Title: Pre-mRNA-splicing factor SPF27 (BCAS2), Sus scrofa

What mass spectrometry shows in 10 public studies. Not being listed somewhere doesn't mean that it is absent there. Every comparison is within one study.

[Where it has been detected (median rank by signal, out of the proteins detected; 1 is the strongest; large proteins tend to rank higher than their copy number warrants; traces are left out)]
anterior pituitary cells | #2300 of 6400 (1 study)
pancreas | #2400 of 6500 (2 studies, 2300 to 2400)
airway leukocytes | #1500 of 2400 (1 study)
granulosa cells | #1800 of 3100 (1 study)
peripheral blood mononuclear cells | #1800 of 2800 (1 study)
longissimus dorsi muscle | #2800 of 5100 (1 study)
pancreatic ductal organoids | #3700 of 8300 (1 study)
lung | #2800 of 4200 (2 studies, 1400 to 4100)
right ventricle | #3200 of 5000 (1 study)
left ventricle | #3200 of 5000 (1 study)
right atrium | #3400 of 5200 (1 study)
left atrium | #3500 of 5200 (1 study)

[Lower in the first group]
6 months vs 0 months old, large-body Lijiang pigs — longissimus dorsi muscle of large-body Lijiang pigs — 2x (n=3)
6 months vs 0 months old, small-body Lijiang pigs — longissimus dorsi muscle of small-body Lijiang pigs — 1.7x (n=3)